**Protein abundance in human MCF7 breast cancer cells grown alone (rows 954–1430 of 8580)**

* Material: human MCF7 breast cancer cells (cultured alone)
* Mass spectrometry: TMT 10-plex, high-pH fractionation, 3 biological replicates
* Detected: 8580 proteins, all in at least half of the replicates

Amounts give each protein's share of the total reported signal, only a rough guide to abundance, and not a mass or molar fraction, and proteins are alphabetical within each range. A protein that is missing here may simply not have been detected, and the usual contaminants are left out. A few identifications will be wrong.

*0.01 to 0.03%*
Symbol	Protein
A0A096LPI6	Uncharacterized protein
AACS	Acetoacetyl-CoA synthetase
ABCD3	ATP-binding cassette sub-family D member 3
ABCF3	ATP-binding cassette sub-family F member 3
ACO1	Cytoplasmic aconitate hydratase
ACOX1	Peroxisomal acyl-coenzyme A oxidase 1
ACSL1	Long-chain-fatty-acid--CoA ligase 1
ACSL3	Fatty acid CoA ligase Acsl3
ACTL6A	Actin-like protein 6A
ACTR2	Actin-related protein 2
AGL	Glycogen debranching enzyme
AGO2	Protein argonaute-2
AIMP1	Aminoacyl tRNA synthase complex-interacting multifunctional protein 1
AK3	GTP:AMP phosphotransferase AK3, mitochondrial
AKAP1	A-kinase anchor protein 1, mitochondrial
AKAP13	A-kinase anchor protein 13
AKR1C1	Aldo-keto reductase family 1 member C1
AKT1	RAC-alpha serine/threonine-protein kinase
ALDH3A2	Aldehyde dehydrogenase family 3 member A2
ALDH4A1	Delta-1-pyrroline-5-carboxylate dehydrogenase, mitochondrial
ALDH5A1	Succinate-semialdehyde dehydrogenase, mitochondrial
ALDH9A1	4-trimethylaminobutyraldehyde dehydrogenase
ALDOC	Fructose-bisphosphate aldolase C
ALYREF	THO complex subunit 4
ANAPC1	Anaphase-promoting complex subunit 1
ANK3	Ankyrin-3
ANKHD1	Ankyrin repeat and KH domain-containing protein 1
ANLN	Anillin
ANP32B	Acidic leucine-rich nuclear phosphoprotein 32 family member B
ANXA11	Annexin A11
ANXA7	Annexin A7
AP1M2	AP-1 complex subunit mu-2
ARF4	ADP-ribosylation factor 4
ARFGAP1	ADP-ribosylation factor GTPase-activating protein 1
ARFGAP2	ADP-ribosylation factor GTPase-activating protein 2
ARFGEF3	Brefeldin A-inhibited guanine nucleotide-exchange protein 3
ARHGAP1	Rho GTPase-activating protein 1
ARHGAP35	Rho GTPase-activating protein 35
ARID1A	AT-rich interactive domain-containing protein 1A
ARL1	ADP-ribosylation factor-like protein 1
ARL8A	ADP-ribosylation factor-like protein 8A
ASPH	Aspartyl/asparaginyl beta-hydroxylase
ATP2A3	Sarcoplasmic/endoplasmic reticulum calcium ATPase 3
ATP5PB	ATP synthase peripheral stalk subunit b, mitochondrial
ATP6V0D1	V-type proton ATPase subunit d 1
ATRX	Transcriptional regulator ATRX
BAG6	Large proline-rich protein BAG6
BMS1	Ribosome biogenesis protein BMS1 homolog
BOP1	Ribosome biogenesis protein BOP1
BRIX1	Ribosome biogenesis protein BRX1 homolog
CA2	Carbonic anhydrase 2
CAPN2	Calpain-2 catalytic subunit
CARS1	Cysteine--tRNA ligase, cytoplasmic
CAT	Catalase
CBR1	Carbonyl reductase [NADPH] 1
CBX1	Chromobox protein homolog 1
CCDC6	Coiled-coil domain-containing protein 6
CCDC86	Coiled-coil domain-containing protein 86
CD2AP	CD2-associated protein
CDC73	Parafibromin
CDH1	Cadherin-1
CDK11B	Cyclin-dependent kinase 11B
CENPF	Centromere protein F
CHCHD3	MICOS complex subunit MIC19
CHD1	Chromodomain-helicase-DNA-binding protein 1
CHD8	Chromodomain-helicase-DNA-binding protein 8
CHERP	Calcium homeostasis endoplasmic reticulum protein
CIT	Citron Rho-interacting kinase
CKMT1A	Creatine kinase U-type, mitochondrial
CLASP2	CLIP-associating protein 2
CLIC4	Chloride intracellular channel protein 4
CLPB	Mitochondrial disaggregase
CLPTM1	Putative lipid scramblase CLPTM1
COG1	Conserved oligomeric Golgi complex subunit 1
COMT	Catechol O-methyltransferase
COPS2	COP9 signalosome complex subunit 2
CORO1B	Coronin-1B
COX5A	Cytochrome c oxidase subunit 5A, mitochondrial
CPSF1	Cleavage and polyadenylation specificity factor subunit 1
CPSF6	Cleavage and polyadenylation specificity factor subunit 6
CRNKL1	Crooked neck-like protein 1
CRYBG1	Beta/gamma crystallin domain-containing protein 1
CSNK1A1	Casein kinase I isoform alpha
CSTF3	Cleavage stimulation factor subunit 3
CTNND1	Catenin delta-1
CTR9	RNA polymerase-associated protein CTR9 homolog
CYB5R3	NADH-cytochrome b5 reductase 3
CYCS	Cytochrome c
DAG1	Dystroglycan 1
DAK	Bifunctional ATP-dependent dihydroxyacetone kinase/FAD-AMP lyase (cyclizing)
DAP3	Small ribosomal subunit protein mS29
DARS2	Aspartate--tRNA ligase, mitochondrial
DBN1	Drebrin
DCLK1	Serine/threonine-protein kinase DCLK1
DCTN2	Dynactin subunit 2
DDX19A	ATP-dependent RNA helicase DDX19A
DDX41	Probable ATP-dependent RNA helicase DDX41
DECR1	2,4-dienoyl-CoA reductase [(3E)-enoyl-CoA-producing], mitochondrial
DHTKD1	2-oxoadipate dehydrogenase complex component E1
DHX29	ATP-dependent RNA helicase DHX29
DHX36	ATP-dependent DNA/RNA helicase DHX36
DICER1	Endoribonuclease Dicer
DIP2B	Disco-interacting protein 2 homolog B
DLST	Dihydrolipoyllysine-residue succinyltransferase component of 2-oxoglutarate dehydrogenase complex, mitochondrial
DNAAF5	Dynein axonemal assembly factor 5
DNAJA1	DnaJ homolog subfamily A member 1
DNAJC2	DnaJ homolog subfamily C member 2
DNAJC3	DnaJ homolog subfamily C member 3
DNPEP	Aspartyl aminopeptidase
DOCK7	Dedicator of cytokinesis protein 7
DRG1	Developmentally-regulated GTP-binding protein 1
DYNC1I2	Cytoplasmic dynein 1 intermediate chain 2
EDF1	Endothelial differentiation-related factor 1
EIF1AX	Eukaryotic translation initiation factor 1A, X-chromosomal
EIF2B1	Translation initiation factor eIF2B subunit alpha
EIF3G	Eukaryotic translation initiation factor 3 subunit G
EIF4G3	Eukaryotic translation initiation factor 4 gamma 3
EIF4H	Eukaryotic translation initiation factor 4H
ELAC2	Zinc phosphodiesterase ELAC protein 2
ELAPOR1	Endosome/lysosome-associated apoptosis and autophagy regulator 1
ELP1	Elongator complex protein 1
EMD	Emerin
EML4	Echinoderm microtubule-associated protein-like 4
EPCAM	Epithelial cell adhesion molecule
EPHA2	Ephrin type-A receptor 2
EPHX1	Epoxide hydrolase 1
EPS15	Epidermal growth factor receptor substrate 15
ERH	Enhancer of rudimentary homolog
ERMP1	Endoplasmic reticulum metallopeptidase 1
ERP44	Endoplasmic reticulum resident protein 44
ESD	S-formylglutathione hydrolase
ESF1	ESF1 homolog
EXOC1	Exocyst complex component 1
EXOC2	Exocyst complex component 2
EXOC4	Exocyst complex component 4
FAF2	FAS-associated factor 2
FAM3C	Protein FAM3C
FAM98B	Protein FAM98B
FANCD2	Fanconi anemia group D2 protein
FDPS	Farnesyl pyrophosphate synthase
FEN1	Flap endonuclease 1
FERMT2	Fermitin family homolog 2
FHOD1	FH1/FH2 domain-containing protein 1
FKBP15	FK506-binding protein 15
FKBP5	Peptidyl-prolyl cis-trans isomerase FKBP5
FLOT1	Flotillin-1
FLOT2	Flotillin-2
FRYL	Protein furry homolog-like
FTH1	Ferritin heavy chain
FYCO1	FYVE and coiled-coil domain-containing protein 1
GALNT2	Polypeptide N-acetylgalactosaminyltransferase 2
GATAD2A	Transcriptional repressor p66-alpha
GIGYF2	GRB10-interacting GYF protein 2
GIPC1	PDZ domain-containing protein GIPC1
GLB1	Beta-galactosidase
GLO1	Lactoylglutathione lyase
GLRX3	Glutaredoxin-3
GLS	Glutaminase kidney isoform, mitochondrial
GMDS	GDP-mannose 4,6 dehydratase
GNA13	Guanine nucleotide-binding protein subunit alpha-13
GNAS	Guanine nucleotide-binding protein G(s) subunit alpha isoforms XLas
GNL3	Guanine nucleotide-binding protein-like 3
GOLGA1	Golgin subfamily A member 1
GORASP2	Golgi reassembly-stacking protein 2
GOT1	Aspartate aminotransferase, cytoplasmic
GPD1L	Glycerol-3-phosphate dehydrogenase 1-like protein
GRHPR	Glyoxylate reductase/hydroxypyruvate reductase
GRIPAP1	GRIP1-associated protein 1
GRPEL1	GrpE protein homolog 1, mitochondrial
GSS	Glutathione synthetase
GTF3C4	General transcription factor 3C polypeptide 4
H0YHG0	DnaJ homolog subfamily C member 14
H1-0	Histone H1.0
H2AZ1	Histone H2A.Z
HADH	Hydroxyacyl-coenzyme A dehydrogenase, mitochondrial
HBS1L	HBS1-like protein
HDAC2	Histone deacetylase 2
HELZ2	3'-5' exoribonuclease HELZ2
HERC2	E3 ubiquitin-protein ligase HERC2
HEXA	Beta-hexosaminidase
HGS	Hepatocyte growth factor-regulated tyrosine kinase substrate
HIP1R	Huntingtin-interacting protein 1-related protein
HK2	Hexokinase-2
HLA-A	HLA class I histocompatibility antigen, A alpha chain
HLTF	Helicase-like transcription factor
HM13	Signal peptide peptidase
HMGA1	High mobility group protein HMG-I/HMG-Y
HMGB2	High mobility group protein B2
HMGCS1	Hydroxymethylglutaryl-CoA synthase, cytoplasmic
HMGN1	Non-histone chromosomal protein HMG-14
HMOX2	Heme oxygenase 2
HNRNPF	Heterogeneous nuclear ribonucleoprotein F
HNRNPH3	Heterogeneous nuclear ribonucleoprotein H3
HP1BP3	Heterochromatin protein 1-binding protein 3
HPRT1	Hypoxanthine-guanine phosphoribosyltransferase
HSDL2	Hydroxysteroid dehydrogenase-like protein 2
IDH3B	Isocitrate dehydrogenase 3 (NAD+) beta, isoform CRA_d
IK	Protein Red
INPP4B	Inositol polyphosphate 4-phosphatase type II
INPPL1	Phosphatidylinositol 3,4,5-trisphosphate 5-phosphatase 2
INTS1	Integrator complex subunit 1
INTS3	Integrator complex subunit 3
IPO9	Importin-9
ITGB4	Integrin beta-4
ITPRID2	Protein ITPRID2
IVD	Isovaleryl-CoA dehydrogenase, mitochondrial
JUP	Junction plakoglobin
KDM2A	Lysine-specific demethylase 2A
KDM3B	Lysine-specific demethylase 3B
KIAA1033	WASH complex subunit 7
KIF11	Kinesin-like protein KIF11
KIF23	Kinesin-like protein KIF23
KIF4A	Chromosome-associated kinesin KIF4A
KIFBP	KIF-binding protein
KNOP1	Lysine-rich nucleolar protein 1
KNTC1	Kinetochore-associated protein 1
KRI1	Protein KRI1 homolog
KRR1	KRR1 small subunit processome component homolog
LAD1	Ladinin-1
LARS2	Leucine--tRNA ligase, mitochondrial
LMAN1	Protein ERGIC-53
LRPAP1	Alpha-2-macroglobulin receptor-associated protein
LRRC47	Leucine-rich repeat-containing protein 47
LSS	Lanosterol synthase
LUC7L3	Cisplatin resistance-associated overexpressed protein, isoform CRA_b
MAN2A1	Alpha-mannosidase 2
MANF	Mesencephalic astrocyte-derived neurotrophic factor
MAP2K2	Dual specificity mitogen-activated protein kinase kinase 2
MAPRE1	Microtubule-associated protein RP/EB family member 1
MAT2A	S-adenosylmethionine synthase isoform type-2
MCCC1	Methylcrotonoyl-CoA carboxylase subunit alpha, mitochondrial
MED12	Mediator of RNA polymerase II transcription subunit 12
MESD	LRP chaperone MESD
METAP2	Methionine aminopeptidase 2
MMUT	Methylmalonyl-CoA mutase, mitochondrial
MOV10	Helicase MOV-10
MPHOSPH10	U3 small nucleolar ribonucleoprotein protein MPP10
MRPS22	Small ribosomal subunit protein mS22
MRPS27	Small ribosomal subunit protein mS27
MRPS9	Small ribosomal subunit protein uS9m
MST4	Serine/threonine-protein kinase MST4
MTA1	Metastasis-associated protein MTA1
MTOR	Serine/threonine-protein kinase mTOR
MYO18A	Unconventional myosin-XVIIIa
MYO1D	Unconventional myosin-Id
NACA	Nascent polypeptide-associated complex subunit alpha, muscle-specific form
NBAS	NBAS subunit of NRZ tethering complex
NCAPG	Condensin complex subunit 3
NCBP1	Nuclear cap-binding protein subunit 1
NDUFV1	NADH dehydrogenase [ubiquinone] flavoprotein 1, mitochondrial
NIFK	MKI67 FHA domain-interacting nucleolar phosphoprotein
NIT2	Omega-amidase NIT2
NLN	Neurolysin, mitochondrial
NMT1	Glycylpeptide N-tetradecanoyltransferase 1
NOC3L	Nucleolar complex protein 3 homolog
NOL10	Nucleolar protein 10
NOL11	Nucleolar protein 11
NOL6	Nucleolar protein 6
NOP14	Nucleolar protein 14
NRD1	Nardilysin
NSDHL	Sterol-4-alpha-carboxylate 3-dehydrogenase, decarboxylating
NT5C2	Cytosolic purine 5'-nucleotidase
NT5DC1	5'-nucleotidase domain-containing protein 1
NT5E	5'-nucleotidase
NUCB1	Nucleobindin-1
NUP107	Nuclear pore complex protein Nup107
NUP188	Nucleoporin NUP188
OAT	Ornithine aminotransferase, mitochondrial
OGA	Protein O-GlcNAcase
OTUB1	Ubiquitin thioesterase OTUB1
OXCT1	Succinyl-CoA:3-ketoacid coenzyme A transferase 1, mitochondrial
P4HA1	Prolyl 4-hydroxylase subunit alpha-1
PABPC4	Polyadenylate-binding protein 4
PAF1	RNA polymerase II-associated factor 1 homolog
PAK1IP1	p21-activated protein kinase-interacting protein 1
PAPSS1	Bifunctional 3'-phosphoadenosine 5'-phosphosulfate synthase 1
PARP14	Protein mono-ADP-ribosyltransferase PARP14
PCBP2	Poly(rC)-binding protein 2
PCMT1	Protein-L-isoaspartate O-methyltransferase
PCNT	Pericentrin
PCYOX1	Prenylcysteine oxidase 1
PCYT1A	Choline-phosphate cytidylyltransferase A
PDHA1	Pyruvate dehydrogenase E1 component subunit alpha, somatic form, mitochondrial
PDHB	Pyruvate dehydrogenase E1 component subunit beta, mitochondrial
PFAS	Phosphoribosylformylglycinamidine synthase
PGAM5	Serine/threonine-protein phosphatase PGAM5, mitochondrial
PGM1	Phosphoglucomutase-1
PGM3	Phosphoacetylglucosamine mutase
PHF3	PHD finger protein 3
PI4KA	Phosphatidylinositol 4-kinase alpha
PIP4K2C	Phosphatidylinositol 5-phosphate 4-kinase type-2 gamma
PITPNB	Phosphatidylinositol transfer protein beta isoform
PKP3	Plakophilin-3
PLAA	Phospholipase A-2-activating protein
PLCG1	1-phosphatidylinositol 4,5-bisphosphate phosphodiesterase gamma-1
PMPCA	Mitochondrial-processing peptidase subunit alpha
PMPCB	Mitochondrial-processing peptidase subunit beta
PPA2	Inorganic pyrophosphatase 2, mitochondrial
PPFIA1	Liprin-alpha-1
PPID	Peptidyl-prolyl cis-trans isomerase D
PPIF	Peptidyl-prolyl cis-trans isomerase F, mitochondrial
PPME1	Protein phosphatase methylesterase 1
PPP1R10	Serine/threonine-protein phosphatase 1 regulatory subunit 10
PPP1R7	Protein phosphatase 1 regulatory subunit 7
PPP2R5D	Serine/threonine-protein phosphatase 2A 56 kDa regulatory subunit delta isoform
PRDX3	Thioredoxin-dependent peroxide reductase, mitochondrial
PRDX5	Peroxiredoxin-5, mitochondrial
PRKAR1A	cAMP-dependent protein kinase type I-alpha regulatory subunit
PRKCD	Protein kinase C delta type
PRPF4	U4/U6 small nuclear ribonucleoprotein Prp4
PRRC2B	Protein PRRC2B
PSMA4	Proteasome subunit alpha type-4
PSMB1	Proteasome subunit beta type-1
PSMB7	Proteasome subunit beta type-7
PSMD14	26S proteasome non-ATPase regulatory subunit 14
PSMD5	26S proteasome non-ATPase regulatory subunit 5
PTGES2	Prostaglandin E synthase 2
PTPA	Serine/threonine-protein phosphatase 2A activator
PTPN11	Tyrosine-protein phosphatase non-receptor type 11
PTPN23	Tyrosine-protein phosphatase non-receptor type 23
PTPRF	Receptor-type tyrosine-protein phosphatase F
RAB3D	Ras-related protein Rab-3D
RAB3GAP1	Rab3 GTPase-activating protein catalytic subunit
RABGGTA	Geranylgeranyl transferase type-2 subunit alpha
RAD21	Double-strand-break repair protein rad21 homolog
RAD23B	UV excision repair protein RAD23 homolog B
RAP1B	Ras-related protein Rap-1b
RAVER1	Ribonucleoprotein PTB-binding 1
RB1	Retinoblastoma-associated protein
RBBP4	Histone-binding protein RBBP4
RBBP6	E3 ubiquitin-protein ligase RBBP6
RBM10	RNA-binding protein 10
RBM19	Probable RNA-binding protein 19
RBM27	RNA-binding protein 27
RCN2	Reticulocalbin-2
RCOR1	REST corepressor 1
REEP5	Receptor expression-enhancing protein 5
RFC1	Replication factor C subunit 1
RFC4	Replication factor C subunit 4
RMDN1	Regulator of microtubule dynamics protein 1
ROCK1	Rho-associated protein kinase 1
RPAP3	RNA polymerase II-associated protein 3
RPL11	Large ribosomal subunit protein uL5
RPL18	60S ribosomal protein L18
RPL22	Large ribosomal subunit protein eL22
RPL26	Large ribosomal subunit protein uL24
RPL27	Large ribosomal subunit protein eL27
RPL32	60S ribosomal protein L32
RPL35A	Large ribosomal subunit protein eL33
RPL36A	60S ribosomal protein L36a
RPL37A	Large ribosomal subunit protein eL43
RPRD2	Regulation of nuclear pre-mRNA domain-containing protein 2
RPS12	Small ribosomal subunit protein eS12
RPS14	Small ribosomal subunit protein uS11
RPS20	Small ribosomal subunit protein uS10
RPS24	Small ribosomal subunit protein eS24
RPS25	Small ribosomal subunit protein eS25
RPS6KA1	Ribosomal protein S6 kinase alpha-1
RRM2	Ribonucleoside-diphosphate reductase subunit M2
RRP1	Ribosomal RNA processing protein 1 homolog A
RRP1B	Ribosomal RNA processing protein 1 homolog B
RTRAF	RNA transcription, translation and transport factor protein
RUFY1	RUN and FYVE domain-containing protein 1
SAMHD1	Deoxynucleoside triphosphate triphosphohydrolase SAMHD1
SAMM50	Sorting and assembly machinery component 50 homolog
SAP18	Histone deacetylase complex subunit SAP18
SCARB2	Lysosome membrane protein 2
SCRN1	Secernin-1
SEC22B	Vesicle-trafficking protein SEC22b
SEC23A	Protein transport protein Sec23A
SEC23B	Protein transport protein Sec23B
SEC62	Translocation protein SEC62
SEL1L	Protein sel-1 homolog 1
SEPTIN11	Septin-11
SEPTIN2	Septin-2
SEPTIN7	Septin-7
SERPINA3	Alpha-1-antichymotrypsin
SETD3	Actin-histidine N-methyltransferase
SETX	Probable helicase senataxin
SF1	Splicing factor 1
SF3A3	Splicing factor 3A subunit 3
SFXN1	Sideroflexin-1
SGPL1	Sphingosine-1-phosphate lyase 1
SIN3A	Paired amphipathic helix protein Sin3a
SKIC3	Superkiller complex protein 3
SKP1	S-phase kinase-associated protein 1
SLC1A5	Neutral amino acid transporter B(0)
SLC25A1	Tricarboxylate transport protein, mitochondrial
SLC25A11	Mitochondrial 2-oxoglutarate/malate carrier protein
SLC27A4	Long-chain fatty acid transport protein 4
SLIRP	SRA stem-loop-interacting RNA-binding protein, mitochondrial
SMARCC1	SWI/SNF complex subunit SMARCC1
SMARCD2	SWI/SNF-related matrix-associated actin-dependent regulator of chromatin subfamily D member 2
SMG1	Serine/threonine-protein kinase SMG1
SMG8	Nonsense-mediated mRNA decay factor SMG8
SMU1	WD40 repeat-containing protein SMU1
SNRPA	U1 small nuclear ribonucleoprotein A
SNRPA1	U2 small nuclear ribonucleoprotein A'
SNW1	SNW domain-containing protein 1
SNX1	Sorting nexin-1
SNX5	Sorting nexin-5
SORD	Sorbitol dehydrogenase
SPCS2	Signal peptidase complex subunit 2
SPEN	Msx2-interacting protein
SPTLC1	Serine palmitoyltransferase 1
SRM	Spermidine synthase
SRP14	Signal recognition particle 14 kDa protein
SRPRA	Signal recognition particle receptor subunit alpha
SRPRB	Signal recognition particle receptor subunit beta
SRRM1	Serine/arginine repetitive matrix protein 1
SRSF5	Serine/arginine-rich splicing factor 5
SRSF6	Serine/arginine-rich splicing factor 6
SRSF9	Serine/arginine-rich splicing factor 9
STARD10	PCTP-like protein
STAT3	Signal transducer and activator of transcription 3
STOM	Stomatin
STOML2	Stomatin-like protein 2, mitochondrial
STRBP	Spermatid perinuclear RNA-binding protein
STT3B	Dolichyl-diphosphooligosaccharide--protein glycosyltransferase subunit STT3B
STUB1	E3 ubiquitin-protein ligase CHIP
STXBP3	Syntaxin-binding protein 3
SUGP2	SURP and G-patch domain-containing protein 2
SYAP1	Synapse-associated protein 1
SYTL2	Synaptotagmin-like protein 2
TACO1	Translational activator of cytochrome c oxidase 1
TARDBP	TAR DNA-binding protein 43
TBCD	Tubulin-specific chaperone D
TBL2	Transducin beta-like protein 2
TBL3	Transducin beta-like protein 3
TGM2	Protein-glutamine gamma-glutamyltransferase 2
TM9SF1	Transmembrane 9 superfamily member 1
TM9SF2	Transmembrane 9 superfamily member 2
TMED9	Transmembrane emp24 domain-containing protein 9
TMEM214	Transmembrane protein 214
TMEM43	Transmembrane protein 43
TMOD3	Tropomodulin-3
TMX1	Thioredoxin-related transmembrane protein 1
TNKS1BP1	182 kDa tankyrase-1-binding protein
TNPO3	Transportin-3
TOR1AIP1	Torsin-1A-interacting protein 1
TRIM16	Tripartite motif-containing protein 16
TRIP12	E3 ubiquitin-protein ligase TRIP12
TRPS1	Zinc finger transcription factor Trps1
TSFM	Elongation factor Ts, mitochondrial
TSN	Translin
TTLL12	Tubulin--tyrosine ligase-like protein 12
TUBB6	Tubulin beta-6 chain
TWF1	Twinfilin-1
TXLNA	Alpha-taxilin
UACA	Uveal autoantigen with coiled-coil domains and ankyrin repeats
UBE2I	SUMO-conjugating enzyme UBC9
UBE2N	Ubiquitin-conjugating enzyme E2 N
UBE2O	(E3-independent) E2 ubiquitin-conjugating enzyme
UBE3A	Ubiquitin-protein ligase E3A
UBE4A	Ubiquitin conjugation factor E4 A
UQCRFS1	Cytochrome b-c1 complex subunit Rieske, mitochondrial
USP10	Ubiquitin carboxyl-terminal hydrolase 10
USP15	Ubiquitin carboxyl-terminal hydrolase 15
USP32	Ubiquitin carboxyl-terminal hydrolase 32
USP39	Ubiquitin carboxyl-terminal hydrolase 39
UTP15	U3 small nucleolar RNA-associated protein 15 homolog
VDAC3	Non-selective voltage-gated ion channel VDAC3
VPS4A	Vacuolar protein sorting-associated protein 4A
VRK1	Serine/threonine-protein kinase VRK1
WAPL	Wings apart-like protein homolog
WASHC5	WASH complex subunit 5
WDHD1	WD repeat and HMG-box DNA-binding protein 1
WDR12	Ribosome biogenesis protein WDR12
WDR36	WD repeat-containing protein 36
WDR43	WD repeat-containing protein 43
WDR75	WD repeat-containing protein 75
XAB2	Pre-mRNA-splicing factor SYF1
YME1L1	ATP-dependent zinc metalloprotease YME1L1
ZC3H11A	Zinc finger CCCH domain-containing protein 11A
ZMYM2	Zinc finger MYM-type protein 2
ZNF185	Zinc finger protein 185
ZNF217	Zinc finger protein 217